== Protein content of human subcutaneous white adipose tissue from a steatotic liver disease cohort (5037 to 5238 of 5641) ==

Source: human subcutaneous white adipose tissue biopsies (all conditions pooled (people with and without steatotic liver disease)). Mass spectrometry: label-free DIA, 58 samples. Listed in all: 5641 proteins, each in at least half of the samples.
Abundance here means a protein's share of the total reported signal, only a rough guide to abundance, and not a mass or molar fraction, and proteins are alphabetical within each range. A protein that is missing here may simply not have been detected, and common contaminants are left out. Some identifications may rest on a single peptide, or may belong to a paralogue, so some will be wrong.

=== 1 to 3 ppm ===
gene_name	protein
ABCB10	ATP-binding cassette sub-family B member 10, mitochondrial
ADH4	All-trans-retinol dehydrogenase [NAD(+)] ADH4
AFG2B	ATPase family gene 2 protein homolog B
AGAP3	Arf-GAP with GTPase, ANK repeat and PH domain-containing protein 3
AGO3	Protein argonaute-3
AHR	Aryl hydrocarbon receptor
AKAP1	A-kinase anchor protein 1, mitochondrial
AKAP8L	A-kinase anchor protein 8-like
ALKBH5	RNA demethylase ALKBH5
AMOTL1	Angiomotin-like protein 1
ANAPC1	Anaphase-promoting complex subunit 1
ANKRD13A	Ankyrin repeat domain-containing protein 13A
AP5Z1	AP-5 complex subunit zeta-1
ARFGEF2	Brefeldin A-inhibited guanine nucleotide-exchange protein 2
ARFIP2	Arfaptin-2
ARHGAP12	Rho GTPase-activating protein 12
ARHGAP23	Rho GTPase-activating protein 23
ARHGAP35	Rho GTPase-activating protein 35
ARHGAP6	Rho GTPase-activating protein 6
ATG4B	Cysteine protease ATG4B
ATL1	Atlastin-1
C2orf49	Ashwin
C8orf33	UPF0488 protein C8orf33
CAMSAP2	Calmodulin-regulated spectrin-associated protein 2
CCN5	CCN family member 5
CDC23	Cell division cycle protein 23 homolog
CDKN2AIP	CDKN2A-interacting protein
CENPC	Centromere protein C
CENPV	Centromere protein V
CHAMP1	Chromosome alignment-maintaining phosphoprotein 1
CIC	Protein capicua homolog
CLN6	Ceroid-lipofuscinosis neuronal protein 6
CLUH	Clustered mitochondria protein homolog
COMMD8	COMM domain-containing protein 8
COMP	Cartilage oligomeric matrix protein
CRBN	Protein cereblon
CSNK1G3	Casein kinase I isoform gamma-3
CTR9	RNA polymerase-associated protein CTR9 homolog
CUX1	Protein CASP
CWF19L1	CWF19-like protein 1
CYFIP2	Cytoplasmic FMR1-interacting protein 2
CYP7B1	Cytochrome P450 7B1
DDX24	ATP-dependent RNA helicase DDX24
DIS3	Exosome complex exonuclease RRP44
DNAAF10	Dynein axonemal assembly factor 10
DNTTIP2	Deoxynucleotidyltransferase terminal-interacting protein 2
DOCK7	Dedicator of cytokinesis protein 7
DVL2	Segment polarity protein dishevelled homolog DVL-2
EHMT1	Histone-lysine N-methyltransferase EHMT1
EIF4ENIF1	Eukaryotic translation initiation factor 4E transporter
ELP1	Elongator complex protein 1
EMCN	Endomucin
ENOSF1	Mitochondrial enolase superfamily member 1
ERBIN	Erbin
EXD2	Exonuclease 3'-5' domain-containing protein 2
FADS3	Fatty acid desaturase 3
FARS2	Phenylalanine--tRNA ligase, mitochondrial
FES	Tyrosine-protein kinase Fes/Fps
FMO3	Flavin-containing monooxygenase 3
GASK1B	Golgi-associated kinase 1B
GEMIN5	Gem-associated protein 5
GFM2	Ribosome-releasing factor 2, mitochondrial
GIPC3	PDZ domain-containing protein GIPC3
GPR180	Integral membrane protein GPR180
GPRC5B	G-protein coupled receptor family C group 5 member B
GTF2E2	Transcription initiation factor IIE subunit beta
HDAC1	Histone deacetylase 1
HDAC4	Histone deacetylase 4
ICAM3	Intercellular adhesion molecule 3
IFNGR1	Interferon gamma receptor 1
IGF2BP3	Insulin-like growth factor 2 mRNA-binding protein 3
IGHV3-30/IGHV3-30-5	Immunoglobulin heavy variable 3-30
INPP1	Inositol polyphosphate 1-phosphatase
INPP4B	Inositol polyphosphate 4-phosphatase type II
INSR	Insulin receptor
INTS4	Integrator complex subunit 4
IRAG1	Inositol 1,4,5-triphosphate receptor associated 1
JUND	Transcription factor JunD
KALRN	Kalirin
KCMF1	E3 ubiquitin-protein ligase KCMF1
KDSR	3-ketodihydrosphingosine reductase
KIF1B	Kinesin-like protein KIF1B
KRR1	KRR1 small subunit processome component homolog
KTI12	Protein KTI12 homolog
LARS2	Leucine--tRNA ligase, mitochondrial
LGALS7	Galectin-7
LILRB1	Leukocyte immunoglobulin-like receptor subfamily B member 1
LIX1L	LIX1-like protein
LOXL3	Lysyl oxidase homolog 3
LRCH1	Leucine-rich repeat and calponin homology domain-containing protein 1
LRCH3	DISP complex protein LRCH3
LRCH4	Leucine-rich repeat and calponin homology domain-containing protein 4
LSM14B	Protein LSM14 homolog B
LYSMD2	LysM and putative peptidoglycan-binding domain-containing protein 2
MAN2A1	Alpha-mannosidase 2
MAP7D3	MAP7 domain-containing protein 3
MAX	Protein max
MIOS	GATOR2 complex protein MIOS
MLST8	Target of rapamycin complex subunit LST8
MON2	Protein MON2 homolog
MRGBP	MRG/MORF4L-binding protein
MRPL14	Large ribosomal subunit protein uL14m
MRPL57	Large ribosomal subunit protein mL63
MRPS21	Small ribosomal subunit protein bS21m
MSTO1	Protein misato homolog 1
MTHFD1L	Monofunctional C1-tetrahydrofolate synthase, mitochondrial
MTMR2	Phosphatidylinositol-3,5-bisphosphate 3-phosphatase MTMR2
MTREX	Exosome RNA helicase MTR4
MTSS2	Protein MTSS 2
MXRA5	Matrix-remodeling-associated protein 5
MYOC	Myocilin
NAAA	N-acylethanolamine-hydrolyzing acid amidase
NEK1	Serine/threonine-protein kinase Nek1
NELFCD	Negative elongation factor C/D
NHSL3	NHS-like protein 3
NPR2	Atrial natriuretic peptide receptor 2
NUDT12	NAD-capped RNA hydrolase NUDT12
NXF1	Nuclear RNA export factor 1
NXN	Nucleoredoxin
OMA1	Metalloendopeptidase OMA1, mitochondrial
OVCA2	Esterase OVCA2
OXSM	3-oxoacyl-[acyl-carrier-protein] synthase, mitochondrial
PACS2	Phosphofurin acidic cluster sorting protein 2
PALS1	Protein PALS1
PAPOLA	Poly(A) polymerase alpha
PCDH18	Protocadherin-18
PCDH9	Protocadherin-9
PELP1	Proline-, glutamic acid- and leucine-rich protein 1
PFKFB1	6-phosphofructo-2-kinase/fructose-2,6-bisphosphatase 1
PHACTR4	Phosphatase and actin regulator 4
PHF14	PHD finger protein 14
PHIP	PH-interacting protein
PIK3C2A	Phosphatidylinositol 4-phosphate 3-kinase C2 domain-containing subunit alpha
PIK3CA	Phosphatidylinositol 4,5-bisphosphate 3-kinase catalytic subunit alpha isoform
PIP4P1	Type 1 phosphatidylinositol 4,5-bisphosphate 4-phosphatase
PISD	Phosphatidylserine decarboxylase proenzyme, mitochondrial
PNMA8B	Paraneoplastic antigen-like protein 8B
PPP2R5B	Serine/threonine-protein phosphatase 2A 56 kDa regulatory subunit beta isoform
PPP6R3	Serine/threonine-protein phosphatase 6 regulatory subunit 3
PRKCB	Protein kinase C beta type
PSMG1	Proteasome assembly chaperone 1
PSTPIP2	Proline-serine-threonine phosphatase-interacting protein 2
PTPN9	Tyrosine-protein phosphatase non-receptor type 9
QRICH1	Transcriptional regulator QRICH1
RAB24	Ras-related protein Rab-24
RAB31	Ras-related protein Rab-31
RAB6C	Ras-related protein Rab-6C
RALGAPB	Ral GTPase-activating protein subunit beta
RANGRF	Ran guanine nucleotide release factor
RASSF2	Ras association domain-containing protein 2
RBM12B	RNA-binding protein 12B
RBM15B	Putative RNA-binding protein 15B
RFX5	DNA-binding protein RFX5
RIMOC1	RAB7A-interacting MON1-CCZ1 complex subunit 1
RMC1	Regulator of MON1-CCZ1 complex
RMND1	Required for meiotic nuclear division protein 1 homolog
RPL7L1	Ribosomal protein uL30-like
RPS6KA5	Ribosomal protein S6 kinase alpha-5
RUFY2	RUN and FYVE domain-containing protein 2
RUFY3	Protein RUFY3
SIN3A	Paired amphipathic helix protein Sin3a
SLC39A10	Zinc transporter ZIP10
SLC4A1AP	Kanadaptin
SMAD3	Mothers against decapentaplegic homolog 3
SMAD4	Mothers against decapentaplegic homolog 4
SOS1	Son of sevenless homolog 1
SPATA20	Spermatogenesis-associated protein 20
SRPX	Sushi repeat-containing protein SRPX
STAB2	Stabilin-2
STK38	Serine/threonine-protein kinase 38
SYMPK	Symplekin
TAF7	Transcription initiation factor TFIID subunit 7
TBC1D10A	TBC1 domain family member 10A
TBC1D8B	TBC1 domain family member 8B
TBRG4	FAST kinase domain-containing protein 4
TBX15	T-box transcription factor TBX15
TGFBR2	TGF-beta receptor type-2
TIMM23	Mitochondrial import inner membrane translocase subunit Tim23
TLE3	Transducin-like enhancer protein 3
TRAFD1	TRAF-type zinc finger domain-containing protein 1
TRPV2	Transient receptor potential cation channel subfamily V member 2
TSPYL5	Testis-specific Y-encoded-like protein 5
TXNDC15	Thioredoxin domain-containing protein 15
UBE2B	Ubiquitin-conjugating enzyme E2 B
UBXN2A	UBX domain-containing protein 2A
UEVLD	Ubiquitin-conjugating enzyme E2 variant 3
USP11	Ubiquitin carboxyl-terminal hydrolase 11
USP25	Ubiquitin carboxyl-terminal hydrolase 25
UTP14A	U3 small nucleolar RNA-associated protein 14 homolog A
VPS41	Vacuolar protein sorting-associated protein 41 homolog
VPS53	Vacuolar protein sorting-associated protein 53 homolog
WASF3	Actin-binding protein WASF3
WDR11	WD repeat-containing protein 11
WHAMM	WASP homolog-associated protein with actin, membranes and microtubules
XIAP	E3 ubiquitin-protein ligase XIAP
XRN1	5'-3' exoribonuclease 1
XYLB	Xylulose kinase
YBX2	Y-box-binding protein 2
YME1L1	ATP-dependent zinc metalloprotease YME1L1
YTHDC1	YTH domain-containing protein 1
ZEB1	Zinc finger E-box-binding homeobox 1
ZNF148	Zinc finger protein 148